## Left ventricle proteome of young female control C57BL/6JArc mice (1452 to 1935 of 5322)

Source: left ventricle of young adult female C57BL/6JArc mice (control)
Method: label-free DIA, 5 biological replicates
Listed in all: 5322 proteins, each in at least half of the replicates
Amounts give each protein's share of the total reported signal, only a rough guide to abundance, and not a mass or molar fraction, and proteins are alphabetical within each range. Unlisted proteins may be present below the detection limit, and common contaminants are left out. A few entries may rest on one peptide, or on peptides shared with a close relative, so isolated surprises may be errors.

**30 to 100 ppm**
gene	name
Aak1	AP2-associated protein kinase 1
Abcb10	ATP-binding cassette sub-family B member 10, mitochondrial
Abcb9	ABC-type oligopeptide transporter ABCB9
Abcc9	ATP-binding cassette sub-family C member 9
Abcd3	ATP-binding cassette sub-family D member 3
Abce1	ATP-binding cassette sub-family E member 1
Abhd10	Palmitoyl-protein thioesterase ABHD10, mitochondrial
Abhd14b	Putative protein-lysine deacylase ABHD14B
Acsl6	Long-chain-fatty-acid--CoA ligase 6
Actn1	Alpha-actinin-1
Actr1b	Beta-centractin
Adck1	AarF domain-containing protein kinase 1
Adh1	Alcohol dehydrogenase 1
Adprh	ADP-ribosylhydrolase ARH1
Afdn	Afadin
Aimp1	Aminoacyl tRNA synthase complex-interacting multifunctional protein 1
Aimp2	Aminoacyl tRNA synthase complex-interacting multifunctional protein 2
Akap12	A-kinase anchor protein 12
Aldh1a1	Aldehyde dehydrogenase 1A1
Aldh3a2	Aldehyde dehydrogenase family 3 member A2
Aldh9a1	4-trimethylaminobutyraldehyde dehydrogenase
Aldob	Fructose-bisphosphate aldolase B
Ambp	Protein AMBP
Ampd3	AMP deaminase 3
Anapc2	Anaphase-promoting complex subunit 2
Ank3	Ankyrin-3
Anxa1	Annexin A1
Aoc3	Amine oxidase [copper-containing] 3
Ap2s1	AP-2 complex subunit sigma
Arcn1	Coatomer subunit delta
Arhgap10	Rho GTPase-activating protein 10
Armc1	Armadillo repeat-containing protein 1
Atp6v0a1	V-type proton ATPase 116 kDa subunit a 1
Atp6v1a	V-type proton ATPase catalytic subunit A
Atp6v1b2	V-type proton ATPase subunit B, brain isoform
Atp6v1e1	V-type proton ATPase subunit E 1
B2m	Beta-2-microglobulin
Bag6	Large proline-rich protein BAG6
Bcap31	B-cell receptor-associated protein 31
Bltp2	Bridge-like lipid transfer protein family member 2
Bola2	BolA-like protein 2
Bola3	BolA-like protein 3
Bpnt1	3'(2'),5'-bisphosphate nucleotidase 1
Btf3l4	Transcription factor BTF3 homolog 4
Cacnb2	Voltage-dependent L-type calcium channel subunit beta-2
Camk2a	Calcium/calmodulin-dependent protein kinase type II subunit alpha
Cap1	Adenylyl cyclase-associated protein 1
Cavin3	Caveolae-associated protein 3
Cbr2	Carbonyl reductase [NADPH] 2
Ccdc90b	Coiled-coil domain-containing protein 90B, mitochondrial
Cd200	OX-2 membrane glycoprotein
Cdc37	Hsp90 co-chaperone Cdc37
Cdipt	CDP-diacylglycerol--inositol 3-phosphatidyltransferase
Cdk5	Cyclin-dependent kinase 5
Cebpzos	Protein CEBPZOS
Chp1	Calcineurin B homologous protein 1
Clic5	Chloride intracellular channel protein 5
Clip1	CAP-Gly domain-containing linker protein 1
Clpx	ATP-dependent clpX-like chaperone, mitochondrial
Clta	Clathrin light chain A
Cmpk2	UMP-CMP kinase 2, mitochondrial
Cnn3	Calponin-3
Coa7	Cytochrome c oxidase assembly factor 7
Coasy	Bifunctional coenzyme A synthase
Cobll1	Cordon-bleu protein-like 1
Col4a1	Collagen alpha-1(IV) chain
Col4a3	Collagen alpha-3(IV) chain
Comtd1	Catechol O-methyltransferase domain-containing protein 1
Copb1	Coatomer subunit beta
Copb2	Coatomer subunit beta'
Cops2	COP9 signalosome complex subunit 2
Cops3	COP9 signalosome complex subunit 3
Cops5	COP9 signalosome complex subunit 5
Cops7a	COP9 signalosome complex subunit 7a
Coq10b	Coenzyme Q-binding protein COQ10 homolog B, mitochondrial
Cpd	Carboxypeptidase D
Cpped1	Serine/threonine-protein phosphatase CPPED1
Cpq	Carboxypeptidase Q
Cr1l	Complement component receptor 1-like protein
Cryz	Quinone oxidoreductase
Ctbp1	C-terminal-binding protein 1
Ctnnd1	Catenin delta-1
Cyrib	CYFIP-related Rac1 interactor B
Dazap1	DAZ-associated protein 1
Dctn3	Dynactin subunit 3
Dctn5	Dynactin subunit 5
Dctn6	Dynactin subunit 6
Ddx19a	ATP-dependent RNA helicase DDX19A
Denr	Density-regulated protein
Dhrs1	Dehydrogenase/reductase SDR family member 1
Dhrs7	Dehydrogenase/reductase SDR family member 7
Dmac2l	ATP synthase subunit s, mitochondrial
Dpep1	Dipeptidase 1
Dsc2	Desmocollin-2
Dst	Dystonin
Dync1i2	Cytoplasmic dynein 1 intermediate chain 2
Dync1li2	Cytoplasmic dynein 1 light intermediate chain 2
E0CYV9	Uncharacterized protein C4orf54 homolog
Ebp	3-beta-hydroxysteroid-Delta(8),Delta(7)-isomerase
Echdc1	Ethylmalonyl-CoA decarboxylase
Ecpas	Proteasome adapter and scaffold protein ECM29
Eea1	Early endosome antigen 1
Efhd2	EF-hand domain-containing protein D2
Egln1	Egl nine homolog 1
Eif2s2	Eukaryotic translation initiation factor 2 subunit 2
Eif3a	Eukaryotic translation initiation factor 3 subunit A
Eif3b	Eukaryotic translation initiation factor 3 subunit B
Eif3c	Eukaryotic translation initiation factor 3 subunit C
Eif3d	Eukaryotic translation initiation factor 3 subunit D
Eif3e	Eukaryotic translation initiation factor 3 subunit E
Eif3g	Eukaryotic translation initiation factor 3 subunit G
Eif3l	Eukaryotic translation initiation factor 3 subunit L
Eif4g2	Eukaryotic translation initiation factor 4 gamma 2
Elavl1	ELAV-like protein 1
Elmo1	Engulfment and cell motility protein 1
Eng	Endoglin
Epb41	Protein 4.1
Epb41l2	Band 4.1-like protein 2
Erlin2	Erlin-2
Erp29	Endoplasmic reticulum resident protein 29
Erp44	Endoplasmic reticulum resident protein 44
Etfrf1	Electron transfer flavoprotein regulatory factor 1
Ezr	Ezrin
Fam98a	Protein FAM98A
Farsb	Phenylalanine--tRNA ligase beta subunit
Fbln5	Fibulin-5
Fdx2	Ferredoxin-2, mitochondrial
Fhod3	FH1/FH2 domain-containing protein 3
Fkbp2	Peptidyl-prolyl cis-trans isomerase FKBP2
Flnb	Filamin-B
Fmo1	Flavin-containing monooxygenase 1
Fn1	Fibronectin
Fn3k	Fructosamine-3-kinase
Fubp1	Far upstream element-binding protein 1
Fyco1	FYVE and coiled-coil domain-containing protein 1
Gadd45gip1	Large ribosomal subunit protein mL64
Galk1	Galactokinase
Gfer	FAD-linked sulfhydryl oxidase ALR
Gimap4	GTPase IMAP family member 4
Gls	Glutaminase kidney isoform, mitochondrial
Gmps	GMP synthase [glutamine-hydrolyzing]
Gps1	COP9 signalosome complex subunit 1
Grsf1	G-rich sequence factor 1
Gsta3	Glutathione S-transferase A3
Gstt2	Glutathione S-transferase theta-2
Guk1	Guanylate kinase
Hars1	Histidine--tRNA ligase, cytoplasmic
Hint3	Adenosine 5'-monophosphoramidase HINT3
Hmgb2	High mobility group protein B2
Hmgb3	High mobility group protein B3
Hmox2	Heme oxygenase 2
Hnrnpa0	Heterogeneous nuclear ribonucleoprotein A0
Hnrnpa1	Heterogeneous nuclear ribonucleoprotein A1
Hnrnpc	Heterogeneous nuclear ribonucleoproteins C1/C2
Hnrnph2	Heterogeneous nuclear ribonucleoprotein H2
Hnrnpul2	Heterogeneous nuclear ribonucleoprotein U-like protein 2
Hras	GTPase HRas
Iars1	Isoleucine--tRNA ligase, cytoplasmic
Ide	Insulin-degrading enzyme
Ighg1	Ig gamma-1 chain C region, membrane-bound form
Impa2	Inositol monophosphatase 2
Ipo7	Importin-7
Itga6	Integrin alpha-6
Itih4	Inter alpha-trypsin inhibitor, heavy chain 4
Itsn2	Intersectin-2
Jpt1	Jupiter microtubule associated homolog 1
Kank2	KN motif and ankyrin repeat domain-containing protein 2
Khdrbs1	KH domain-containing, RNA-binding, signal transduction-associated protein 1
Khsrp	Far upstream element-binding protein 2
Kif5b	Kinesin-1 heavy chain
Kpna1	Importin subunit alpha-5
Kpna4	Importin subunit alpha-3
Ktn1	Kinectin
Lactb2	Endoribonuclease LACTB2
Lancl1	Glutathione S-transferase LANCL1
Lars1	Leucine--tRNA ligase, cytoplasmic
Lcp1	Plastin-2
Lin7c	Protein lin-7 homolog C
Lnpk	Endoplasmic reticulum junction formation protein lunapark
Lrpap1	Alpha-2-macroglobulin receptor-associated protein
Lzic	Protein LZIC
Magoh/Magohb	Protein mago nashi homolog
Map2k4	Dual specificity mitogen-activated protein kinase kinase 4
Map3k5	Mitogen-activated protein kinase kinase kinase 5
Mapk3	Mitogen-activated protein kinase 3
Mapre3	Microtubule-associated protein RP/EB family member 3
Mars1	Methionine--tRNA ligase, cytoplasmic
Mat2a	S-adenosylmethionine synthase isoform type-2
Mat2b	Methionine adenosyltransferase 2 subunit beta
Matr3	Matrin-3
Mcat	Malonyl-CoA-acyl carrier protein transacylase, mitochondrial
Memo1	Protein MEMO1
Mesd	LRP chaperone MESD
Metap2	Methionine aminopeptidase 2
Mff	Mitochondrial fission factor
Mri1	Methylthioribose-1-phosphate isomerase
Mrpl13	Large ribosomal subunit protein uL13m
Mrpl15	Large ribosomal subunit protein uL15m
Mrpl16	Large ribosomal subunit protein uL16m
Mrpl17	Large ribosomal subunit protein bL17m
Mrpl18	Large ribosomal subunit protein uL18m
Mrpl19	Large ribosomal subunit protein bL19m
Mrpl28	Large ribosomal subunit protein bL28m
Mrpl34	Large ribosomal subunit protein bL34m
Mrpl4	Large ribosomal subunit protein uL4m
Mrpl43	Large ribosomal subunit protein mL43
Mrpl44	Large ribosomal subunit protein mL44
Mrpl46	Large ribosomal subunit protein mL46
Mrpl48	Large ribosomal subunit protein mL48
Mrpl50	Large ribosomal subunit protein mL50
Mrpl53	Large ribosomal subunit protein mL53
Mrps10	Small ribosomal subunit protein uS10m
Mrps14	Small ribosomal subunit protein uS14m
Mrps17	Small ribosomal subunit protein uS17m
Mrps18b	Small ribosomal subunit protein mS40
Mrps21	Small ribosomal subunit protein bS21m
Mrps23	Small ribosomal subunit protein mS23
Mrps28	Small ribosomal subunit protein bS1m
Mrps31	Small ribosomal subunit protein mS31
Mrps34	Small ribosomal subunit protein mS34
Mrps6	Small ribosomal subunit protein bS6m
Msi2	RNA-binding protein Musashi homolog 2
Msrb3	Methionine-R-sulfoxide reductase B3, mitochondrial
Mtdh	Protein LYRIC
Mterf2	Transcription termination factor 2, mitochondrial
Mtfr1l	Mitochondrial fission regulator 1-like
Mtif2	Translation initiation factor IF-2, mitochondrial
Myo18a	Unconventional myosin-XVIIIa
Nae1	NEDD8-activating enzyme E1 regulatory subunit
Nagk	N-acetyl-D-glucosamine kinase
Napa	Alpha-soluble NSF attachment protein
Ndufaf1	Complex I intermediate-associated protein 30, mitochondrial
Ndufaf7	Protein arginine methyltransferase NDUFAF7, mitochondrial
Nedd4	E3 ubiquitin-protein ligase NEDD4
Nhlrc2	NHL repeat-containing protein 2
Nit1	Deaminated glutathione amidase
Nmt1	Glycylpeptide N-tetradecanoyltransferase 1
Nnt	NAD(P) transhydrogenase, mitochondrial
Nol3	Nucleolar protein 3
Npc2	NPC intracellular cholesterol transporter 2
Nsf	Vesicle-fusing ATPase
Nt5c2	Cytosolic purine 5'-nucleotidase
Nubpl	Iron-sulfur cluster transfer protein NUBPL
Nucb1	Nucleobindin-1
Nudt19	Acyl-coenzyme A diphosphatase NUDT19
P04945	Ig kappa chain V-VI region NQ2-6.1
Pakap	PALM2-AKAP2 fusion protein
Palm	Paralemmin-1
Palmd	Palmdelphin
Pank4	4'-phosphopantetheine phosphatase
Papln	Papilin
Parva	Alpha-parvin
Pcyt2	Ethanolamine-phosphate cytidylyltransferase
Pdp1	[Pyruvate dehydrogenase [acetyl-transferring]]-phosphatase 1, mitochondrial
Pecam1	Platelet endothelial cell adhesion molecule
Pfdn2	Prefoldin subunit 2
Pfkfb2	6-phosphofructo-2-kinase/fructose-2,6-bisphosphatase 2
Pgk2	Phosphoglycerate kinase 2
Pgrmc1	Membrane-associated progesterone receptor component 1
Phyhip	Phytanoyl-CoA hydroxylase-interacting protein
Picalm	Phosphatidylinositol-binding clathrin assembly protein
Pitpna	Phosphatidylinositol transfer protein alpha isoform
Plin5	Perilipin-5
Plp2	Proteolipid protein 2
Plpp3	Phospholipid phosphatase 3
Pml	Protein PML
Pnkd	Probable thioesterase PNKD
Poldip2	Polymerase delta-interacting protein 2
Por	NADPH--cytochrome P450 reductase
Ppid	Peptidyl-prolyl cis-trans isomerase D
Ppm1k	Protein phosphatase Mn(2+)-dependent 1K
Ppp1r12a	Protein phosphatase 1 regulatory subunit 12A
Ppp1r14c	Protein phosphatase 1 regulatory subunit 14C
Ppp2r5a	Serine/threonine-protein phosphatase 2A 56 kDa regulatory subunit alpha isoform
Ppp5c	Serine/threonine-protein phosphatase 5
Ppt1	Palmitoyl-protein thioesterase 1
Preb	Guanine nucleotide-exchange factor SEC12
Prelp	Prolargin
Prkaa2	5'-AMP-activated protein kinase catalytic subunit alpha-2
Prune1	Exopolyphosphatase PRUNE1
Psap	Prosaposin
Psma2	Proteasome subunit alpha type-2
Psmd12	26S proteasome non-ATPase regulatory subunit 12
Psmd5	26S proteasome non-ATPase regulatory subunit 5
Ptcd3	Small ribosomal subunit protein mS39
Pts	6-pyruvoyl tetrahydrobiopterin synthase
Puf60	Poly(U)-binding-splicing factor PUF60
Purb	Transcriptional regulator protein Pur-beta
Pxmp4	Peroxisomal membrane protein 4
Q8WUR0	Protein C19orf12 homolog
Qki	KH domain-containing RNA-binding protein QKI
Qrsl1	Glutamyl-tRNA(Gln) amidotransferase subunit A, mitochondrial
Rab12	Ras-related protein Rab-12
Rab33b	Ras-related protein Rab-33B
Rab3a	Ras-related protein Rab-3A
Rabggta	Geranylgeranyl transferase type-2 subunit alpha
Ralb	Ras-related protein Ral-B
Ralbp1	RalA-binding protein 1
Ranbp1	Ran-specific GTPase-activating protein
Rapgef2	Rap guanine nucleotide exchange factor 2
Rbbp9	Serine hydrolase RBBP9
Rbm38	RNA-binding protein 38
Rbm39	RNA-binding protein 39
Rbx1	E3 ubiquitin-protein ligase RBX1
Rcc1	Regulator of chromosome condensation
Rdh13	Retinol dehydrogenase 13
Rmnd1	Required for meiotic nuclear division protein 1 homolog
Rpl37a	Large ribosomal subunit protein eL43
Rpn2	Dolichyl-diphosphooligosaccharide--protein glycosyltransferase subunit 2
Rps28	Small ribosomal subunit protein eS28
Rrbp1	Ribosome-binding protein 1
RTRAF	RNA transcription, translation and transport factor protein
S100a6	Protein S100-A6
Sacm1l	Phosphatidylinositol-3-phosphatase SAC1
Sarnp	SAP domain-containing ribonucleoprotein
Sars1	Serine--tRNA ligase, cytoplasmic
Sbds	Ribosome maturation protein SBDS
Scamp3	Secretory carrier-associated membrane protein 3
Sco2	Protein SCO2 homolog, mitochondrial
Scrn3	Secernin-3
Sdhaf1	Succinate dehydrogenase assembly factor 1, mitochondrial
Sec22b	Vesicle-trafficking protein SEC22b
Septin11	Septin-11
Septin2	Septin-2
Septin4	Septin-4
Serhl	Serine hydrolase-like protein
Serpind1	Heparin cofactor 2
Serpinf2	Alpha-2-antiplasmin
Sf3b1	Splicing factor 3B subunit 1
Sf3b3	Splicing factor 3B subunit 3
Sh3bgrl	Adapter Sh3bgrl
Sh3glb1	Endophilin-B1
Sin3a	Paired amphipathic helix protein Sin3a
Sirt2	NAD-dependent protein deacetylase sirtuin-2
Skic3	Superkiller complex protein 3
Slc25a31	ADP/ATP translocase 4
Slc44a2	Choline transporter-like protein 2
Smim8	Small integral membrane protein 8
Sms	Spermine synthase
Smyd2	N-lysine methyltransferase SMYD2
Snrpd2	Small nuclear ribonucleoprotein Sm D2
Snx2	Sorting nexin-2
Sorbs3	Vinexin
Spta1	Spectrin alpha chain, erythrocytic 1
Stat3	Signal transducer and activator of transcription 3
Steap4	Metalloreductase STEAP4
Stk24	Serine/threonine-protein kinase 24
Stk38	Serine/threonine-protein kinase 38
Stk39	STE20/SPS1-related proline-alanine-rich protein kinase
Strap	Serine-threonine kinase receptor-associated protein
Strn3	Striatin-3
Stub1	E3 ubiquitin-protein ligase CHIP
Sub1	Activated RNA polymerase II transcriptional coactivator p15
Sugt1	Protein SGT1 homolog
Sun2	SUN domain-containing protein 2
Svil	Supervillin
Syngr1	Synaptogyrin-1
Tardbp	TAR DNA-binding protein 43
Tars1	Threonine--tRNA ligase 1, cytoplasmic
Tax1bp3	Tax1-binding protein 3
Tbc1d4	TBC1 domain family member 4
Tbca	Tubulin-specific chaperone A
Tbcb	Tubulin-folding cofactor B
Timm29	Mitochondrial import inner membrane translocase subunit Tim29
Timm9	Mitochondrial import inner membrane translocase subunit Tim9
Tiprl	TIP41-like protein
Tkfc	Triokinase/FMN cyclase
Tkt	Transketolase
Tm9sf2	Transmembrane 9 superfamily member 2
Tmed4	Transmembrane emp24 domain-containing protein 4
Tmem177	Transmembrane protein 177
Tmem223	Transmembrane protein 223
Tmx1	Thioredoxin-related transmembrane protein 1
Tmx2	Thioredoxin-related transmembrane protein 2
Tomm5	Mitochondrial import receptor subunit TOM5 homolog
Tor1aip1	Torsin-1A-interacting protein 1
Tpp2	Tripeptidyl-peptidase 2
Tppp	Tubulin polymerization-promoting protein
Tra2b	Transformer-2 protein homolog beta
Trim28	Transcription intermediary factor 1-beta
Trim54	Tripartite motif-containing protein 54
Trip10	Cdc42-interacting protein 4
Twf2	Twinfilin-2
Txnrd1	Thioredoxin reductase 1, cytoplasmic
U2af2	Splicing factor U2AF 65 kDa subunit
Uba3	NEDD8-activating enzyme E1 catalytic subunit
Ube2i	SUMO-conjugating enzyme UBC9
Ube3a	Ubiquitin-protein ligase E3A
Ubqln1	Ubiquilin-1
Ubxn1	UBX domain-containing protein 1
Ubxn7	UBX domain-containing protein 7
Uchl1	Ubiquitin carboxyl-terminal hydrolase isozyme L1
Ufc1	Ubiquitin-fold modifier-conjugating enzyme 1
Uqcc2	Ubiquinol-cytochrome c reductase complex assembly factor 2
Usp9x	Ubiquitin carboxyl-terminal hydrolase 9X
Vma21	Vacuolar ATPase assembly integral membrane protein Vma21
Wfs1	Wolframin
Xpnpep3	Xaa-Pro aminopeptidase 3
Xxylt1	Xyloside xylosyltransferase 1
Yap1	Transcriptional coactivator YAP1
Yars1	Tyrosine--tRNA ligase, cytoplasmic
Ybx3	Y-box-binding protein 3
Zbtb41	Zinc finger and BTB domain-containing protein 41
Zfyve19	Abscission/NoCut checkpoint regulator

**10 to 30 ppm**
gene	name
Aars1	Alanine--tRNA ligase, cytoplasmic
Ado	2-aminoethanethiol dioxygenase
Adrm1	Proteasomal ubiquitin receptor ADRM1
Alyref	THO complex subunit 4
Anp32b	Acidic leucine-rich nuclear phosphoprotein 32 family member B
Ap2b1	AP-2 complex subunit beta
Carhsp1	Calcium-regulated heat stable protein 1
Cd47	Leukocyte surface antigen CD47
Ciapin1	Anamorsin
Csnk2b	Casein kinase II subunit beta
Dhx15	ATP-dependent RNA helicase DHX15
Dido1	Death-inducer obliterator 1
Dlg1	Disks large homolog 1
Dpysl3	Dihydropyrimidinase-related protein 3
Dtd1	D-aminoacyl-tRNA deacylase 1
Ears2	Nondiscriminating glutamyl-tRNA synthetase EARS2, mitochondrial
Emc1	ER membrane protein complex subunit 1
Fadd	FAS-associated death domain protein
Fbl	rRNA 2'-O-methyltransferase fibrillarin
Fbn1	Fibrillin-1
Fetub	Fetuin-B
Fkbp8	Peptidyl-prolyl cis-trans isomerase FKBP8
Gpcpd1	Glycerophosphocholine phosphodiesterase GPCPD1
Gpihbp1	Glycosylphosphatidylinositol-anchored high density lipoprotein-binding protein 1
Gsk3a	Glycogen synthase kinase-3 alpha
Gstm4	Glutathione S-transferase Mu 4
Guf1	Translation factor Guf1, mitochondrial
Hdhd5	Haloacid dehalogenase-like hydrolase domain-containing 5
Hprt1	Hypoxanthine-guanine phosphoribosyltransferase
Hsdl1	Inactive hydroxysteroid dehydrogenase-like protein 1
Ilf3	Interleukin enhancer-binding factor 3
Isyna1	Inositol-3-phosphate synthase 1
Itga1	Integrin alpha-1
Lama5	Laminin subunit alpha-5
Lrrc10	Leucine-rich repeat-containing protein 10
Lsm4	U6 snRNA-associated Sm-like protein LSm4
Marcks	Myristoylated alanine-rich C-kinase substrate
Mink1	Misshapen-like kinase 1
Mrpl14	Large ribosomal subunit protein uL14m
Mrpl40	Large ribosomal subunit protein mL40
Mrps18a	Large ribosomal subunit protein mL66
Myl1	Myosin light chain 1/3, skeletal muscle isoform
Npepl1	Probable aminopeptidase NPEPL1
Orm1	Alpha-1-acid glycoprotein 1
Pacs1	Phosphofurin acidic cluster sorting protein 1
Paip1	Polyadenylate-binding protein-interacting protein 1
Pdf	Peptide deformylase, mitochondrial
Pdlim4	PDZ and LIM domain protein 4
Pik3r1	Phosphatidylinositol 3-kinase regulatory subunit alpha
Ppil1	Peptidyl-prolyl cis-trans isomerase-like 1
Prodh	Proline dehydrogenase 1, mitochondrial
Prxl2a	Peroxiredoxin-like 2A
Ptbp1	Polypyrimidine tract-binding protein 1
Pycr3	Pyrroline-5-carboxylate reductase 3
Rab35	Ras-related protein Rab-35
Rad23a	UV excision repair protein RAD23 homolog A
Raly	RNA-binding protein Raly
Rap1b	Ras-related protein Rap-1b
Rbmx	RNA-binding motif protein, X chromosome
Rcsd1	CapZ-interacting protein
Rnf114	E3 ubiquitin-protein ligase RNF114
Sars2	Serine--tRNA ligase, mitochondrial
Sec31a	Protein transport protein Sec31A
Set	Protein SET
Sh3bgrl3	SH3 domain-binding glutamic acid-rich-like protein 3
Slc25a51	Mitochondrial nicotinamide adenine dinucleotide transporter SLC25A51
Sncg	Gamma-synuclein
Snrnp70	U1 small nuclear ribonucleoprotein 70 kDa
Snu13	NHP2-like protein 1
Spag9	C-Jun-amino-terminal kinase-interacting protein 4
Stoml2	Stomatin-like protein 2, mitochondrial
Sync	Syncoilin
Thy1	Thy-1 membrane glycoprotein
Tmem126b	Complex I assembly factor TMEM126B, mitochondrial
Tmlhe	Trimethyllysine dioxygenase, mitochondrial
Tmx3	Protein disulfide-isomerase TMX3
Tpr	Nucleoprotein TPR
Ubqln4	Ubiquilin-4
Xpnpep1	Xaa-Pro aminopeptidase 1
Yme1l1	ATP-dependent zinc metalloprotease YME1L1